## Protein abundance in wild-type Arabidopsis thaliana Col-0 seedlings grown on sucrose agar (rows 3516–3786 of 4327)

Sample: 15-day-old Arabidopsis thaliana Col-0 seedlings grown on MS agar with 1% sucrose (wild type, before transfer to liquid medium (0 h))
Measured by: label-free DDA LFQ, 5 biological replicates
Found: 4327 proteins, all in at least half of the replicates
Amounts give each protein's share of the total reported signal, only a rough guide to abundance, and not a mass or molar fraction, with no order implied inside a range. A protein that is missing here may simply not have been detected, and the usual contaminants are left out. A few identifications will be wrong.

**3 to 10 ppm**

| gene | protein name |
| --- | --- |
| AAE5 | Probable acyl-activating enzyme 5, peroxisomal |
| AAO | L-ascorbate oxidase |
| ABC1K7 | Protein ACTIVITY OF BC1 COMPLEX KINASE 7, chloroplastic |
| ABCC3 | ABC transporter C family member 3 |
| ABCG11 | ABC transporter G family member 11 |
| ABCG15/ABCG12 | ABC transporter G family member 15 |
| ACA2 | Calcium-transporting ATPase 2, plasma membrane-type |
| ACT11 | Actin-11 |
| AGD12 | ADP-ribosylation factor GTPase-activating protein AGD12 |
| AHP2 | Histidine-containing phosphotransfer protein 2 |
| AN | C-terminal binding protein AN |
| AP5M | AP-5 complex subunit mu |
| APS4 | ATP sulfurylase 4, chloroplastic |
| At1g05320 | Uncharacterized protein At1g05320 |
| At1g05720 | Selenoprotein F |
| At1g06510 | Uncharacterized protein |
| At1g17620 | (thale cress) hypothetical protein |
| At1g20970 | Calponin-like domain protein |
| At1g26761 | Arabinanase/levansucrase/invertase |
| At1g27020 | 2-oxoadipate dioxygenase/decarboxylase |
| At1g28680 | (thale cress) hypothetical protein |
| At1g29370 | GBF-interacting protein 1 N-terminal domain-containing protein |
| At1g50020 | F2J10.10 protein |
| At1g51160 | Trafficking protein particle complex subunit |
| AT1G54090 |  |
| At1g56140/At1g56130/At1g67520/… | Probable LRR receptor-like serine/threonine-protein kinase At1g56140 |
| At1g60730 | Probable aldo-keto reductase 5 |
| At1g62600/At1g63390 | Flavin-containing monooxygenase FMO GS-OX-like 4 |
| At1g63010 | SPX domain-containing membrane protein At1g63010 |
| At1g63290 | Ribulose-phosphate 3-epimerase |
| At1g64355 | 1-acyl-sn-glycerol-3-phosphate acyltransferase |
| At1g64650 | Molybdate-anion transporter |
| At1g72340 | Translation initiation factor eIF2B subunit alpha |
| At1g75210 | Cytosolic IMP-GMP specific 5-nucleotidase, putative |
| At1g78180 | Probable mitochondrial adenine nucleotide transporter BTL2 |
| At1g79260 | Peroxynitrite isomerase Rv2717c |
| At1g80500 | Trafficking protein particle complex subunit 2 |
| AT1G80770 |  |
| At2g18770 | Signal recognition particle receptor subunit beta |
| At2g18940 | Pentatricopeptide repeat-containing protein At2g18940, chloroplastic |
| At2g31060 | Putative GTP-binding protein |
| AT2G35660 |  |
| At2g39960 | Signal peptidase complex subunit 2 |
| At2g44870 | Expressed protein |
| At3g02060 | ATP-dependent DNA helicase At3g02060, chloroplastic |
| At3g04480 | Diphthine--ammonia ligase |
| AT3G05090 |  |
| At3g07030 | Alba DNA/RNA-binding protein |
| At3g07640 | (thale cress) hypothetical protein |
| At3g15260 | Probable protein phosphatase 2C 39 |
| At3g16220 | Uncharacterized protein At3g16220 |
| At3g18430 | Calcineurin b subunit (Protein phosphatase 2b regulatory subunit)-like protein |
| At3g19900 | AT3G19900 protein |
| At3g21140 | Pyridoxamine 5'-phosphate oxidase family protein |
| At3g22520 | DUF7081 domain-containing protein |
| AT3G29400 |  |
| AT3G49490 |  |
| At3g50520 | Phosphoglycerate mutase-like protein 4 |
| At3g51660 | LS1-like protein |
| At3g55430 | glucan endo-1,3-beta-D-glucosidase |
| At3g58660 | (thale cress) hypothetical protein |
| At3g59040 | Pentatricopeptide repeat-containing protein At3g59040 |
| At4g01897 | At4g01897 |
| At4g09620 | Uncharacterized protein At4g09620 |
| At4g14100 | Uncharacterized protein At4g14100 |
| At4g18930 | Cyclic phosphodiesterase |
| At4g19390 | Uncharacterized protein family (UPF0114) |
| At4g20840 | Berberine bridge enzyme-like 21 |
| At4g22485 | Bifunctional inhibitor/lipid-transfer protein/seed storage 2S albumin superfamily protein |
| At4g27450 | (thale cress) hypothetical protein |
| At4g31790 | Probable diphthine methyl ester synthase |
| At4g32900 | peptidyl-tRNA hydrolase |
| At4g36210 | Transmembrane/coiled-coil protein (DUF726) |
| At4g36680 | Small ribosomal subunit protein mL103 (rPPR7) |
| At4g38890 | tRNA-dihydrouridine(47) synthase [NAD(P)(+)]-like |
| At5g03370 | acylphosphatase |
| At5g05670 | Signal recognition particle receptor subunit beta |
| At5g08160 | non-specific serine/threonine protein kinase |
| At5g09390 | OCRE domain-containing protein |
| AT5G11480 |  |
| At5g14430 | Probable methyltransferase PMT9 |
| At5g14720 | Uncharacterized protein At5g14720 |
| At5g14790 | TOG domain-containing protein |
| AT5G15802 |  |
| At5g16810 | Protein kinase domain-containing protein |
| AT5G19290 |  |
| At5g20200 | Nucleoporin-like protein |
| At5g21105 | L-ascorbate oxidase |
| At5g25070 | Neurofilament light protein |
| At5g27970 | ARM repeat superfamily protein |
| At5g35735 | Cytochrome b561 and DOMON domain-containing protein At5g35735 |
| At5g39080 | Uncharacterized protein |
| At5g44730 | (thale cress) hypothetical protein |
| At5g51510 | (thale cress) hypothetical protein |
| AT5G54760 |  |
| At5g58410 | E3 ubiquitin-protein ligase listerin |
| At5g59730 | Exocyst subunit Exo70 family protein |
| At5g61240 | Cf-5 disease resistance protein-like |
| AT5G63040 |  |
| AT5G63050 |  |
| At5g63180 | Probable pectate lyase 22 |
| At5g64030 | Probable methyltransferase PMT26 |
| AT5G64420 |  |
| AT5G66200 |  |
| AXR4 | Protein AUXIN RESPONSE 4 |
| BCCP2 | Biotin carboxyl carrier protein of acetyl-CoA carboxylase 2, chloroplastic |
| BGLU8/BGLU9 | Beta-glucosidase 8 |
| BIO2 | Biotin synthase, mitochondrial |
| BSD2 | Protein BUNDLE SHEATH DEFECTIVE 2, chloroplastic |
| BSK2 | Serine/threonine-protein kinase BSK2 |
| C50 | Chaperone protein dnaJ 50 |
| CALS12 | Callose synthase 12 |
| CAR7 | Protein C2-DOMAIN ABA-RELATED 7 |
| CARK1 | Receptor-like cytoplasmic kinase 1 |
| CAX1 | Vacuolar cation/proton exchanger 1 |
| CBSDUF2 | DUF21 domain-containing protein At4g14230 |
| CCB4 | Protein COFACTOR ASSEMBLY OF COMPLEX C SUBUNIT B CCB4, chloroplastic |
| CHI | Endochitinase CHI |
| CHMP1B | ESCRT-related protein CHMP1B |
| COG3 | Conserved oligomeric Golgi complex subunit 3 |
| COV1/LCV1 | Protein CONTINUOUS VASCULAR RING 1 |
| CPK13 | Calcium-dependent protein kinase 13 |
| CPK5 | Calcium-dependent protein kinase 5 |
| CRY1 | Cryptochrome-1 |
| CUT1/KCS5 | 3-ketoacyl-CoA synthase 6 |
| CYTC-2 | Cytochrome c-2 |
| DOT2 | SART-1 family protein DOT2 |
| DRP3B | Dynamin-related protein 3B |
| DTX46 | Protein DETOXIFICATION 46, chloroplastic |
| ECT3 | YTH domain-containing protein ECT3 |
| ERD15 | Protein EARLY RESPONSIVE TO DEHYDRATION 15 |
| ERD6 | Sugar transporter ERD6 |
| ETFB | Electron transfer flavoprotein subunit beta, mitochondrial |
| EX1 | Protein EXECUTER 1, chloroplastic |
| EXL1 | Protein EXORDIUM-like 1 |
| EXL4 | Protein EXORDIUM-like 4 |
| EXO84B | Exocyst complex component EXO84B |
| FIM5/FIM2/FIM1 | Fimbrin-5 |
| FUC1 | Alpha-L-fucosidase 1 |
| FUM2 | Fumarate hydratase 2 |
| G6PD2/G6PD3 | Glucose-6-phosphate 1-dehydrogenase 2, chloroplastic |
| GAT1 | Thioredoxin M3, chloroplastic |
| GATC | Glutamyl-tRNA(Gln) amidotransferase subunit C, chloroplastic/mitochondrial |
| GGCT2;3 | Gamma-glutamylcyclotransferase 2-3 |
| GLCAK1/GLCAK2 | Glucuronokinase 1 |
| GNAT5 | GCN5-related N-acetyltransferase 5, chloroplastic |
| GPX5 | Probable glutathione peroxidase 5 |
| GRV2 | DnaJ homolog subfamily C GRV2 |
| GSTF12 | Glutathione S-transferase F12 |
| GYRBM | DNA gyrase subunit B, mitochondrial |
| HEN2 | DExH-box ATP-dependent RNA helicase DExH10 |
| HSP90-3 | Heat shock protein 90-3 |
| HTD1 | Protein HEAT STRESS TOLERANT DWD 1 |
| HY2 | Phytochromobilin:ferredoxin oxidoreductase, chloroplastic |
| IPS1 | Inositol-3-phosphate synthase isozyme 1 |
| IPUT1 | Inositol phosphorylceramide glucuronosyltransferase 1 |
| IQD28 | Protein IQ-DOMAIN 28 |
| IQD31 | Protein IQ-DOMAIN 31 |
| ISA2 | Isoamylase 2, chloroplastic |
| ITPK1 | Inositol-tetrakisphosphate 1-kinase 1 |
| JOX2 | Jasmonate-induced oxygenase 2 |
| KDSA2 | 2-dehydro-3-deoxyphosphooctonate aldolase 2 |
| KEA3 | K(+) efflux antiporter 3, chloroplastic |
| KOC1 | Protein KINASE OF THE OUTER CHLOROPLAST MEMBRANE 1 |
| L2HGDH | L-2-hydroxyglutarate dehydrogenase, mitochondrial |
| LARP6B | La-related protein 6B |
| LCB1 | Long chain base biosynthesis protein 1 |
| LHCB2.2/LHCB2.1 | Chlorophyll a-b binding protein 2.2, chloroplastic |
| LOX1 | Linoleate 9S-lipoxygenase 1 |
| LPAT2 | 1-acyl-sn-glycerol-3-phosphate acyltransferase 2 |
| MAM3 | Methylthioalkylmalate synthase 3, chloroplastic |
| MBD11 | Methyl-CpG-binding domain-containing protein 11 |
| MES3 | Methylesterase 3 |
| Mge1 | GrpE protein homolog 1, mitochondrial |
| MIC10 | MICOS complex subunit MIC10 |
| MOCS3 | Adenylyltransferase and sulfurtransferase MOCS3 |
| MORF1 | Multiple organellar RNA editing factor 1, mitochondrial |
| MRF1 | MA3 DOMAIN-CONTAINING TRANSLATION REGULATORY FACTOR 1 |
| MSL1 | Mechanosensitive ion channel protein 1, mitochondrial |
| MSRB1 | Peptide methionine sulfoxide reductase B1, chloroplastic |
| MTV1 | Protein MODIFIED TRANSPORT TO THE VACUOLE 1 |
| NAGLU | Alpha-N-acetylglucosaminidase |
| NCER2 | Neutral ceramidase 2 |
| NDB2 | External alternative NAD(P)H-ubiquinone oxidoreductase B2, mitochondrial |
| NIT2 | Nitrilase 2 |
| NRPA1 | DNA-directed RNA polymerase I subunit 1 |
| NRPB11 | DNA-directed RNA polymerases II, IV and V subunit 11 |
| NRPB3 | DNA-directed RNA polymerases II, IV and V subunit 3 |
| NUDT14 | Nudix hydrolase 14, chloroplastic |
| NUDT20 | Nudix hydrolase 20, chloroplastic |
| NUDT26 | Nudix hydrolase 26, chloroplastic |
| NUP133 | Nuclear pore complex protein NUP133 |
| NUP205 | Nuclear pore complex protein NUP205 |
| NUP62 | Nuclear pore complex protein NUP62 |
| OPR2 | 12-oxophytodienoate reductase 2 |
| P2 | NADP-dependent alkenal double bond reductase P2 |
| P4H2 | Prolyl 4-hydroxylase 2 |
| P58IPK | DnaJ protein P58IPK homolog |
| PA200 | Proteasome activator subunit 4 |
| PAT24 | Protein S-acyltransferase 24 |
| PCNA | Proliferating cellular nuclear antigen 1 |
| PGPS1 | CDP-diacylglycerol--glycerol-3-phosphate 3-phosphatidyltransferase 1, chloroplastic/mitochondrial |
| PILS3 | Protein PIN-LIKES 3 |
| PLDGAMMA1 | Phospholipase D gamma 1 |
| PRMT14 | Probable histone-arginine methyltransferase 1.4 |
| PRORP1 | Proteinaceous RNase P 1, chloroplastic/mitochondrial |
| PRP40A | Pre-mRNA-processing protein 40A |
| PRS1 | Ribose-phosphate pyrophosphokinase 1, chloroplastic |
| PUR3 | Phosphoribosylglycinamide formyltransferase, chloroplastic |
| RABA2D | Ras-related protein RABA2d |
| RABD1 | Ras-related protein RABD1 |
| RAP74 | Transcription initiation factor IIF subunit alpha |
| RBL19 | Rhomboid-like protein 19 |
| RBP47A | Polyadenylate-binding protein RBP47A |
| RBSK | Ribokinase |
| RD22 | BURP domain protein RD22 |
| REM19 | B3 domain-containing protein REM19 |
| RGTA1 | Geranylgeranyl transferase type-2 subunit alpha 1 |
| RH12 | DEAD-box ATP-dependent RNA helicase 12 |
| RH53 | DEAD-box ATP-dependent RNA helicase 53, mitochondrial |
| RNR1 | Ribonuclease II, chloroplastic/mitochondrial |
| RPL17B | Large ribosomal subunit protein uL22y |
| RPL7A | Large ribosomal subunit protein uL30z |
| RPS29A | Small ribosomal subunit protein uS14z/uS14y/uS14x |
| S-ACP-DES1 | Stearoyl-[acyl-carrier-protein] 9-desaturase 1, chloroplastic |
| S-ACP-DES5 | Stearoyl-[acyl-carrier-protein] 9-desaturase 5, chloroplastic |
| SEC23A | Protein transport protein SEC23 A |
| SEC23B | Protein transport protein SEC23 B |
| SEC23D | Protein transport protein SEC23 D |
| SIRB | Sirohydrochlorin ferrochelatase, chloroplastic |
| SPT16 | FACT complex subunit SPT16 |
| SQS1 | Squalene synthase 1 |
| SR45 | Serine/arginine-rich splicing factor SR45 |
| SRF7 | Protein STRUBBELIG-RECEPTOR FAMILY 7 |
| SRK2D/SRK2E/SRK2I/… | Serine/threonine-protein kinase SRK2D |
| SSL7 | Protein STRICTOSIDINE SYNTHASE-LIKE 7 |
| STY17/STY46 | Serine/threonine-protein kinase STY17 |
| SWO1 | Protein SWOLLEN 1 |
| SYP32 | Syntaxin-32 |
| TDX | TPR repeat-containing thioredoxin TDX |
| TH2 | Bifunctional TH2 protein, mitochondrial |
| TIC22L | Protein TIC 22-like, chloroplastic |
| TKL-2 | Transketolase-2, chloroplastic |
| TMN8 | Transmembrane 9 superfamily member 8 |
| TOM20-4 | Mitochondrial import receptor subunit TOM20-4 |
| TPS5 | Alpha,alpha-trehalose-phosphate synthase [UDP-forming] 5 |
| TPS9 | Probable alpha,alpha-trehalose-phosphate synthase [UDP-forming] 9 |
| TRPA1 | Tryptophan synthase alpha chain |
| TUBG2/TUBG1 | Tubulin gamma-2 chain |
| U1A | U1 small nuclear ribonucleoprotein A |
| UBA2A | UBP1-associated protein 2A |
| UBC27 | Ubiquitin-conjugating enzyme E2 27 |
| UBP24 | Ubiquitin carboxyl-terminal hydrolase 24 |
| UGT80A2 | Sterol 3-beta-glucosyltransferase UGT80A2 |
| UGT85A2 | UDP-glycosyltransferase 85A2 |
| UKL1/UKL2 | Uridine/cytidine kinase UKL1, chloroplastic |
| UPF2 | Regulator of nonsense transcripts UPF2 |
| UPL3 | E3 ubiquitin-protein ligase UPL3 |
| UXS1 | UDP-glucuronic acid decarboxylase 1 |
| VPS11 | Vacuolar protein-sorting-associated protein 11 homolog |
| VPS2.1 | Vacuolar protein sorting-associated protein 2 homolog 1 |
| VPS24-1 | Vacuolar protein sorting-associated protein 24 homolog 1 |
| VPS32.2 | Vacuolar protein sorting-associated protein 32 homolog 2 |
| VPS35A | Vacuolar protein sorting-associated protein 35A |
| VPS35C | Vacuolar protein sorting-associated protein 35C |
| VPS52 | Vacuolar protein sorting-associated protein 52 A |
| VSP1 | Vegetative storage protein 1 |
| WAV2 | Alpha/beta hydrolase domain-containing protein WAV2 |
| WDR12 | Ribosome biogenesis protein WDR12 homolog |
| XDH1/XDH2 | Xanthine dehydrogenase 1 |
| ycf3 | Photosystem I assembly protein Ycf3 |